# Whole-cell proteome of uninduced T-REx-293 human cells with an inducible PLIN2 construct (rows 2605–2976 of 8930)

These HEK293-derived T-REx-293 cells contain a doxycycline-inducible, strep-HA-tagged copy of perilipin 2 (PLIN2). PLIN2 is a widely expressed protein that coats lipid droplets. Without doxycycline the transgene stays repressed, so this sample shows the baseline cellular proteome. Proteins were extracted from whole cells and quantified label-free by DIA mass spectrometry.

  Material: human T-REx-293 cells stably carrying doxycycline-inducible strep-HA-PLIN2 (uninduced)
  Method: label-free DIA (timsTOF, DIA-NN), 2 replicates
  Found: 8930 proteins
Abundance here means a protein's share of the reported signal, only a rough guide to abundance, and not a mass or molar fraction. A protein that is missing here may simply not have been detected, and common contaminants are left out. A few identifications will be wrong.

rank	gene	protein	amount (ppm)
2605	TP53BP1	TP53-binding protein 1	72
2606	ZNF143	Zinc finger protein 143	72
2607	TMT1A	Thiol S-methyltransferase TMT1A	72
2608	CETN2	Centrin-2	72
2609	LRRC41	Leucine-rich repeat-containing protein 41	72
2610	HBS1L	HBS1-like protein	72
2611	PTGFRN	Prostaglandin F2 receptor negative regulator	71
2612	AATF	Protein AATF	71
2613	SERPINB7	Serpin B7	71
2614	NUP42	Nucleoporin NUP42	71
2615	FASTKD2	FAST kinase domain-containing protein 2, mitochondrial	71
2616	DNPH1	5-hydroxymethyl-dUMP N-hydrolase	71
2617	DPCD	Protein DPCD	71
2618	EIF2D	Eukaryotic translation initiation factor 2D	71
2619	PRKACA/PRKACB	cAMP-dependent protein kinase catalytic subunit alpha	71
2620	PGP	Glycerol-3-phosphate phosphatase	71
2621	HAX1	HCLS1-associated protein X-1	71
2622	WDR44	WD repeat-containing protein 44	71
2623	CDK7	Cyclin-dependent kinase 7	71
2624	ZNF622	Cytoplasmic 60S subunit biogenesis factor ZNF622	71
2625	LSR	Lipolysis-stimulated lipoprotein receptor	71
2626	GRAMD1A	Protein Aster-A	71
2627	HLA-C	HLA class I histocompatibility antigen, C alpha chain	71
2628	MICU2	Calcium uptake protein 2, mitochondrial	71
2629	CFDP1	Craniofacial development protein 1	71
2630	LARP7	La-related protein 7	71
2631	MYO1D	Unconventional myosin-Id	71
2632	COQ8B	Atypical kinase COQ8B, mitochondrial	71
2633	REXO4	RNA exonuclease 4	71
2634	SKIC2	Superkiller complex protein 2	71
2635	CHMP1A	Charged multivesicular body protein 1a	71
2636	SCIN	Scinderin	70
2637	CYB5A	Cytochrome b5	70
2638	DDX51	ATP-dependent RNA helicase DDX51	70
2639	CHMP4A	Charged multivesicular body protein 4a	70
2640	CNOT3	CCR4-NOT transcription complex subunit 3	70
2641	MRPS10	Small ribosomal subunit protein uS10m	70
2642	WASF2	Actin-binding protein WASF2	70
2643	RAD23A	UV excision repair protein RAD23 homolog A	70
2644	GPAA1	GPI-anchor transamidase component GPAA1	70
2645	MKRN2	E3 ubiquitin-protein ligase makorin-2	70
2646	ASCC3	Activating signal cointegrator 1 complex subunit 3	70
2647	MRFAP1	MORF4 family-associated protein 1	70
2648	DMAP1	DNA methyltransferase 1-associated protein 1	70
2649	TRUB1	Pseudouridylate synthase TRUB1	70
2650	PLOD3	Multifunctional procollagen lysine hydroxylase and glycosyltransferase LH3	70
2651	NELFE	Negative elongation factor E	70
2652	IFT25	Intraflagellar transport protein 25 homolog	70
2653	TRAFD1	TRAF-type zinc finger domain-containing protein 1	70
2654	ELMOD2	ELMO domain-containing protein 2	70
2655	GTF3C3	General transcription factor 3C polypeptide 3	70
2656	ARPC1A	Actin-related protein 2/3 complex subunit 1A	70
2657	RPS6KA3	Ribosomal protein S6 kinase alpha-3	70
2658	COQ5	2-methoxy-6-polyprenyl-1,4-benzoquinol methylase, mitochondrial	70
2659	SNTB2	Beta-2-syntrophin	70
2660	ZMAT2	Zinc finger matrin-type protein 2	70
2661	STAT1	Signal transducer and activator of transcription 1-alpha/beta	70
2662	GTF2E1	General transcription factor IIE subunit 1	70
2663	BAG3	BAG family molecular chaperone regulator 3	70
2664	TFB2M	Dimethyladenosine transferase 2, mitochondrial	70
2665	LSM1	U6 snRNA-associated Sm-like protein LSm1	70
2666	MRPL3	Large ribosomal subunit protein uL3m	70
2667	FUCA1	Tissue alpha-L-fucosidase	70
2668	SNX9	Sorting nexin-9	70
2669	MAP2K2	Dual specificity mitogen-activated protein kinase kinase 2	69
2670	ACOX1	Peroxisomal acyl-coenzyme A oxidase 1	69
2671	ANKFY1	Rabankyrin-5	69
2672	EMC10	ER membrane protein complex subunit 10	69
2673	FMR1	Fragile X messenger ribonucleoprotein 1	69
2674	EIF4A2	Eukaryotic initiation factor 4A-II	69
2675	SGTB	Small glutamine-rich tetratricopeptide repeat-containing protein beta	69
2676	RCOR1	REST corepressor 1	69
2677	TPP1	Tripeptidyl-peptidase 1	69
2678	SNX27	Sorting nexin-27	69
2679	UBE2Z	Ubiquitin-conjugating enzyme E2 Z	69
2680	HLA-B	HLA class I histocompatibility antigen, B alpha chain	69
2681	SCRIB	Protein scribble homolog	69
2682	ATP6V0A2	V-type proton ATPase 116 kDa subunit a 2	69
2683	PTBP3	Polypyrimidine tract-binding protein 3	69
2684	GFM2	Ribosome-releasing factor 2, mitochondrial	69
2685	IQGAP2	Ras GTPase-activating-like protein IQGAP2	69
2686	ATL2	Atlastin-2	69
2687	STK4	Serine/threonine-protein kinase 4	69
2688	PLCG1	1-phosphatidylinositol 4,5-bisphosphate phosphodiesterase gamma-1	69
2689	PDXK	Pyridoxal kinase	69
2690	SGPL1	Sphingosine-1-phosphate lyase 1	69
2691	HIKESHI	Protein Hikeshi	69
2692	PSMD10	26S proteasome non-ATPase regulatory subunit 10	68
2693	ARFIP1	Arfaptin-1	68
2694	UPF3B	Regulator of nonsense transcripts 3B	68
2695	PBDC1	Protein PBDC1	68
2696	UBAP2	Ubiquitin-associated protein 2	68
2697	RNF40	E3 ubiquitin-protein ligase BRE1B	68
2698	F11R	Junctional adhesion molecule A	68
2699	RNF2	E3 ubiquitin-protein ligase RING2	68
2700	MRPL47	Large ribosomal subunit protein uL29m	68
2701	TMEM214	Transmembrane protein 214	68
2702	SCRN1	Secernin-1	68
2703	AK4	Adenylate kinase 4, mitochondrial	68
2704	CCDC51	Mitochondrial potassium channel	68
2705	MRPL17	Large ribosomal subunit protein bL17m	68
2706	TRIM56	E3 ubiquitin-protein ligase TRIM56	68
2707	MRPL45	Large ribosomal subunit protein mL45	68
2708	HAUS5	HAUS augmin-like complex subunit 5	68
2709	MED1	Mediator of RNA polymerase II transcription subunit 1	68
2710	TXN2	Thioredoxin, mitochondrial	68
2711	GNL3L	Guanine nucleotide-binding protein-like 3-like protein	68
2712	INPPL1	Phosphatidylinositol 3,4,5-trisphosphate 5-phosphatase 2	68
2713	NME4	Nucleoside diphosphate kinase, mitochondrial	68
2714	ACOT1	Acyl-coenzyme A thioesterase 1	67
2715	TCP11L2	T-complex protein 11-like protein 2	67
2716	PHF10	PHD finger protein 10	67
2717	DDX49	Probable ATP-dependent RNA helicase DDX49	67
2718	PIGK	GPI-anchor transamidase	67
2719	OSGEP	tRNA N6-adenosine threonylcarbamoyltransferase	67
2720	MAPK9	Mitogen-activated protein kinase 9	67
2721	TRAPPC3	Trafficking protein particle complex subunit 3	67
2722	VTA1	Vacuolar protein sorting-associated protein VTA1 homolog	67
2723	CYB5R1	NADH-cytochrome b5 reductase 1	67
2724	GTF3C4	General transcription factor 3C polypeptide 4	67
2725	PRC1	Protein regulator of cytokinesis 1	67
2726	RRP8	Ribosomal RNA-processing protein 8	67
2727	PTK7	Inactive tyrosine-protein kinase 7	67
2728	RHOG	Rho-related GTP-binding protein RhoG	67
2729	EDRF1	Erythroid differentiation-related factor 1	67
2730	PRRC2A	Protein PRRC2A	67
2731	GTF2B	Transcription initiation factor IIB	67
2732	NEK9	Serine/threonine-protein kinase Nek9	67
2733	AP2A2	AP-2 complex subunit alpha-2	67
2734	HIBCH	3-hydroxyisobutyryl-CoA hydrolase, mitochondrial	67
2735	C19orf47	Uncharacterized protein C19orf47	67
2736	AK6	Adenylate kinase isoenzyme 6	67
2737	LIN7C	Protein lin-7 homolog C	67
2738	LEO1	RNA polymerase-associated protein LEO1	67
2739	CSTF1	Cleavage stimulation factor subunit 1	67
2740	PTPN13	Tyrosine-protein phosphatase non-receptor type 13	66
2741	PRXL2A	Peroxiredoxin-like 2A	66
2742	TMA16	Translation machinery-associated protein 16	66
2743	SPAST	Spastin	66
2744	PIAS4	E3 SUMO-protein ligase PIAS4	66
2745	ACYP1	Acylphosphatase-1	66
2746	FCF1	rRNA-processing protein FCF1 homolog	66
2747	CNOT10	CCR4-NOT transcription complex subunit 10	66
2748	OGFR	Opioid growth factor receptor	66
2749	PMM1	Phosphomannomutase 1	66
2750	ESYT2	Extended synaptotagmin-2	66
2751	ERGIC2	Endoplasmic reticulum-Golgi intermediate compartment protein 2	66
2752	POLRMT	DNA-directed RNA polymerase, mitochondrial	66
2753	CEP170	Centrosomal protein of 170 kDa	66
2754	KPNA5/KPNA6/KPNA1	Importin subunit alpha-6	66
2755	MCM8	DNA helicase MCM8	66
2756	KIAA2013	Uncharacterized protein KIAA2013	66
2757	KIF1A	Kinesin-like protein KIF1A	66
2758	RPS19BP1	Active regulator of SIRT1	66
2759	STAT3	Signal transducer and activator of transcription 3	66
2760	RLIG1	RNA ligase 1	66
2761	PIP4K2C	Phosphatidylinositol 5-phosphate 4-kinase type-2 gamma	66
2762	CDK6	Cyclin-dependent kinase 6	66
2763	AGL	Glycogen debranching enzyme	66
2764	EXOSC1	Exosome complex component CSL4	66
2765	CCNT1	Cyclin-T1	66
2766	SLC38A1	Sodium-coupled neutral amino acid symporter 1	66
2767	STIM1	Stromal interaction molecule 1	65
2768	RABL3	Rab-like protein 3	65
2769	KAT7	Histone acetyltransferase KAT7	65
2770	NELFA	Negative elongation factor A	65
2771	MED24	Mediator of RNA polymerase II transcription subunit 24	65
2772	UBA5	Ubiquitin-like modifier-activating enzyme 5	65
2773	RSL24D1	Probable ribosome biogenesis protein RLP24	65
2774	PBRM1	Protein polybromo-1	65
2775	SCCPDH	Saccharopine dehydrogenase-like oxidoreductase	65
2776	GNAQ	Guanine nucleotide-binding protein G(q) subunit alpha	65
2777	BRD4	Bromodomain-containing protein 4	65
2778	TP53RK	EKC/KEOPS complex subunit TP53RK	65
2779	ZNF512	Zinc finger protein 512	65
2780	TERF2IP	Telomeric repeat-binding factor 2-interacting protein 1	65
2781	FAM120A	Constitutive coactivator of PPAR-gamma-like protein 1	65
2782	PCID2	PCI domain-containing protein 2	65
2783	UBA6	Ubiquitin-like modifier-activating enzyme 6	65
2784	MARCHF5	E3 ubiquitin-protein ligase MARCHF5	65
2785	DNAJC16	DnaJ homolog subfamily C member 16	65
2786	MRI1	Methylthioribose-1-phosphate isomerase	65
2787	GOSR1	Golgi SNAP receptor complex member 1	65
2788	AP3M1	AP-3 complex subunit mu-1	65
2789	GOLT1B	Vesicle transport protein GOT1B	65
2790	IMP4	U3 small nucleolar ribonucleoprotein protein IMP4	65
2791	FUNDC2	FUN14 domain-containing protein 2	65
2792	GTF3C1	General transcription factor 3C polypeptide 1	65
2793	TMX4	Thioredoxin-related transmembrane protein 4	64
2794	C1orf174	UPF0688 protein C1orf174	64
2795	BPNT2	Golgi-resident adenosine 3',5'-bisphosphate 3'-phosphatase	64
2796	CHD1	Chromodomain-helicase-DNA-binding protein 1	64
2797	GPHN	Gephyrin	64
2798	DDX28	Probable ATP-dependent RNA helicase DDX28	64
2799	LGALS3	Galectin-3	64
2800	FLII	Protein flightless-1 homolog	64
2801	GAA	Lysosomal alpha-glucosidase	64
2802	SMC5	Structural maintenance of chromosomes protein 5	64
2803	TELO2	Telomere length regulation protein TEL2 homolog	64
2804	COPS7A	COP9 signalosome complex subunit 7a	64
2805	MAGI1	Membrane-associated guanylate kinase, WW and PDZ domain-containing protein 1	64
2806	LIN7A	Protein lin-7 homolog A	64
2807	PKP2	Plakophilin-2	64
2808	BPTF	Nucleosome-remodeling factor subunit BPTF	64
2809	GLRX5	Glutaredoxin-related protein 5, mitochondrial	64
2810	KIF22	Kinesin-like protein KIF22	64
2811	POLR1B	DNA-directed RNA polymerase I subunit RPA2	64
2812	XRCC4	DNA repair protein XRCC4	64
2813	SRPK2	SRSF protein kinase 2	64
2814	SCD5	Stearoyl-CoA desaturase 5	64
2815	PEF1	Peflin	64
2816	RETSAT	All-trans-retinol 13,14-reductase	64
2817	GOLM1	Golgi membrane protein 1	64
2818	SUGP2	SURP and G-patch domain-containing protein 2	64
2819	RNASEH2A	Ribonuclease H2 subunit A	64
2820	METTL2B/METTL2A	tRNA N(3)-cytidine methyltransferase METTL2B	63
2821	MTARC1	Mitochondrial amidoxime-reducing component 1	63
2822	FAM199X	Protein FAM199X	63
2823	ELOA	Elongin-A	63
2824	TTK	Dual specificity protein kinase TTK	63
2825	ZNF593	Zinc finger protein 593	63
2826	MRPL28	Large ribosomal subunit protein bL28m	63
2827	CDCA8	Borealin	63
2828	BCS1L	Mitochondrial chaperone BCS1	63
2829	SPTLC1	Serine palmitoyltransferase 1	63
2830	GPN1	GPN-loop GTPase 1	63
2831	MED4	Mediator of RNA polymerase II transcription subunit 4	63
2832	NDUFA11	NADH dehydrogenase [ubiquinone] 1 alpha subcomplex subunit 11	63
2833	RIOK1	Serine/threonine-protein kinase RIO1	63
2834	LDAH	Lipid droplet-associated hydrolase	63
2835	PPHLN1	Periphilin-1	63
2836	MPC1	Mitochondrial pyruvate carrier 1	63
2837	TJP2	Tight junction protein 2	63
2838	ZC3H7B	Zinc finger CCCH domain-containing protein 7B	63
2839	RGS10	Regulator of G-protein signaling 10	63
2840	SEPTIN8	Septin-8	63
2841	HNRNPLL	Heterogeneous nuclear ribonucleoprotein L-like	63
2842	NCR3LG1	Natural cytotoxicity triggering receptor 3 ligand 1	63
2843	SMARCD1	SWI/SNF-related matrix-associated actin-dependent regulator of chromatin subfamily D member 1	63
2844	MIA2	Melanoma inhibitory activity protein 2	63
2845	ZDHHC6	Palmitoyltransferase ZDHHC6	63
2846	FDXR	NADPH:adrenodoxin oxidoreductase, mitochondrial	63
2847	UGDH	UDP-glucose 6-dehydrogenase	63
2848	IGF2R	Cation-independent mannose-6-phosphate receptor	63
2849	MON2	Protein MON2 homolog	62
2850	MAX	Protein max	62
2851	ANKHD1	Ankyrin repeat and KH domain-containing protein 1	62
2852	GNPNAT1	Glucosamine 6-phosphate N-acetyltransferase	62
2853	IPO11	Importin-11	62
2854	CNOT7	CCR4-NOT transcription complex subunit 7	62
2855	PHF5A	PHD finger-like domain-containing protein 5A	62
2856	TAB1	TGF-beta-activated kinase 1 and MAP3K7-binding protein 1	62
2857	FAM136A	Protein FAM136A	62
2858	SLC25A24	Mitochondrial adenyl nucleotide antiporter SLC25A24	62
2859	CRK	Adapter molecule crk	62
2860	POLR2D	DNA-directed RNA polymerase II subunit RPB4	62
2861	KLC4	Kinesin light chain 4	62
2862	GID8	Glucose-induced degradation protein 8 homolog	62
2863	FADS2	Acyl-CoA 6-desaturase	62
2864	RANBP10	Ran-binding protein 10	62
2865	EARS2	Nondiscriminating glutamyl-tRNA synthetase EARS2, mitochondrial	62
2866	INCENP	Inner centromere protein	62
2867	GALNT5	Polypeptide N-acetylgalactosaminyltransferase 5	62
2868	DNAJC10	DnaJ homolog subfamily C member 10	62
2869	BAZ1A	Bromodomain adjacent to zinc finger domain protein 1A	62
2870	GBA1	Lysosomal acid glucosylceramidase	62
2871	GPX4	Phospholipid hydroperoxide glutathione peroxidase GPX4	62
2872	GSK3A	Glycogen synthase kinase-3 alpha	62
2873	POLR3C	DNA-directed RNA polymerase III subunit RPC3	62
2874	BCR	Breakpoint cluster region protein	62
2875	DNAJC19	Mitochondrial import inner membrane translocase subunit TIM14	62
2876	DCUN1D1	DCN1-like protein 1	62
2877	MBOAT7	Membrane-bound acylglycerophosphatidylinositol O-acyltransferase MBOAT7	62
2878	SMARCB1	SWI/SNF-related matrix-associated actin-dependent regulator of chromatin subfamily B member 1	62
2879	TMEM237	Transmembrane protein 237	62
2880	CUSTOS	Protein CUSTOS	62
2881	ARG2	Arginase-2, mitochondrial	62
2882	RNASEH2C	Ribonuclease H2 subunit C	61
2883	SKA3	Spindle and kinetochore-associated protein 3	61
2884	NIPSNAP3A	Protein NipSnap homolog 3A	61
2885	PRPF38B	Pre-mRNA-splicing factor 38B	61
2886	ZNF585A	Zinc finger protein 585A	61
2887	CTSZ	Cathepsin Z	61
2888	PTTG1	Securin	61
2889	MMS19	MMS19 nucleotide excision repair protein homolog	61
2890	IGF1R	Insulin-like growth factor 1 receptor	61
2891	LRRFIP1	Leucine-rich repeat flightless-interacting protein 1	61
2892	EXOC8	Exocyst complex component 8	61
2893	NACC1	Nucleus accumbens-associated protein 1	61
2894	TMEM160	Transmembrane protein 160	61
2895	STX4	Syntaxin-4	61
2896	MRPL18	Large ribosomal subunit protein uL18m	61
2897	CCDC134	Coiled-coil domain-containing protein 134	61
2898	UPF2	Regulator of nonsense transcripts 2	61
2899	DHX8	ATP-dependent RNA helicase DHX8	61
2900	GOPC	Golgi-associated PDZ and coiled-coil motif-containing protein	61
2901	SURF1	Surfeit locus protein 1	61
2902	ORC5	Origin recognition complex subunit 5	61
2903	PANK4	4'-phosphopantetheine phosphatase	61
2904	SMARCA1	SWI/SNF-related matrix-associated actin-dependent regulator of chromatin subfamily A member 1	61
2905	ABRAXAS2	BRISC complex subunit Abraxas 2	61
2906	CUL4A	Cullin-4A	61
2907	CDKAL1	Threonylcarbamoyladenosine tRNA methylthiotransferase	61
2908	VPS33A	Vacuolar protein sorting-associated protein 33A	61
2909	PKN1	Serine/threonine-protein kinase N1	61
2910	ZNF638	Zinc finger protein 638	61
2911	CHCHD1	Small ribosomal subunit protein mS37	61
2912	AMFR	E3 ubiquitin-protein ligase AMFR	61
2913	GRPEL2	GrpE protein homolog 2, mitochondrial	61
2914	BICRA	BRD4-interacting chromatin-remodeling complex-associated protein	61
2915	PSMG2	Proteasome assembly chaperone 2	61
2916	CYSTM1	Cysteine-rich and transmembrane domain-containing protein 1	61
2917	TBL2	Transducin beta-like protein 2	61
2918	PRKCI	Protein kinase C iota type	60
2919	PSME2	Proteasome activator complex subunit 2	60
2920	OSTF1	Osteoclast-stimulating factor 1	60
2921	CAMK2D	Calcium/calmodulin-dependent protein kinase type II subunit delta	60
2922	SETD3	Actin-histidine N-methyltransferase	60
2923	COX15	Heme A synthase COX15	60
2924	ACO1	Cytoplasmic aconitate hydratase	60
2925	MFN2	Mitofusin-2	60
2926	DYNLT1	Dynein light chain Tctex-type 1	60
2927	SLC35A4	SLC35A4 upstream open reading frame protein	60
2928	EPCAM	Epithelial cell adhesion molecule	60
2929	DRAP1	Dr1-associated corepressor	60
2930	TAF9/TAF9B	Transcription initiation factor TFIID subunit 9	60
2931	ELP2	Elongator complex protein 2	60
2932	IFT81	Intraflagellar transport protein 81 homolog	60
2933	DDX41	Probable ATP-dependent RNA helicase DDX41	60
2934	TWF2	Twinfilin-2	60
2935	ARL8B	ADP-ribosylation factor-like protein 8B	60
2936	ZC3H13	Zinc finger CCCH domain-containing protein 13	60
2937	MIPEP	Mitochondrial intermediate peptidase	60
2938	CBL	E3 ubiquitin-protein ligase CBL	60
2939	GCFC2	Intron Large complex component GCFC2	60
2940	HECTD1	E3 ubiquitin-protein ligase HECTD1	60
2941	MTCH1	Mitochondrial carrier homolog 1	60
2942	SFXN2	Sideroflexin-2	60
2943	SELENOO	Protein adenylyltransferase SelO, mitochondrial	60
2944	RPRD2	Regulation of nuclear pre-mRNA domain-containing protein 2	60
2945	NUP58	Nucleoporin p58/p45	60
2946	RPF1	Ribosome production factor 1	60
2947	NXN	Nucleoredoxin	60
2948	ALG8	Dolichyl pyrophosphate Glc1Man9GlcNAc2 alpha-1,3-glucosyltransferase	60
2949	WDR45B	WD repeat domain phosphoinositide-interacting protein 3	60
2950	C1orf122	Uncharacterized protein C1orf122	59
2951	SCAF1	Splicing factor, arginine/serine-rich 19	59
2952	SYNJ2BP	Synaptojanin-2-binding protein	59
2953	RPP14	Ribonuclease P protein subunit p14	59
2954	PIP5K1A	Phosphatidylinositol 4-phosphate 5-kinase type-1 alpha	59
2955	CHMP6	Charged multivesicular body protein 6	59
2956	AUP1	Lipid droplet-regulating VLDL assembly factor AUP1	59
2957	EIF4E2	Eukaryotic translation initiation factor 4E type 2	59
2958	DDA1	DET1- and DDB1-associated protein 1	59
2959	BAG5	BAG family molecular chaperone regulator 5	59
2960	NUDT4B/NUDT4	Diphosphoinositol polyphosphate phosphohydrolase NUDT4B	59
2961	DCTN5	Dynactin subunit 5	59
2962	MGST3	Glutathione S-transferase 3, mitochondrial	59
2963	RBM5	RNA-binding protein 5	59
2964	RAD18	E3 ubiquitin-protein ligase RAD18	59
2965	B4GALT7	Beta-1,4-galactosyltransferase 7	59
2966	BTAF1	TATA-binding protein-associated factor 172	59
2967	RRAGA	Ras-related GTP-binding protein A	59
2968	HK2	Hexokinase-2	59
2969	SDF4	45 kDa calcium-binding protein	59
2970	TNPO2	Transportin-2	59
2971	PHF3	PHD finger protein 3	59
2972	ISCA1	Iron-sulfur cluster assembly 1 homolog, mitochondrial	59
2973	NFYB	Nuclear transcription factor Y subunit beta	59
2974	TMEM41B	Transmembrane protein 41B	59
2975	NMD3	60S ribosomal export protein NMD3	59
2976	DTNB/DTNA	Dystrobrevin beta	59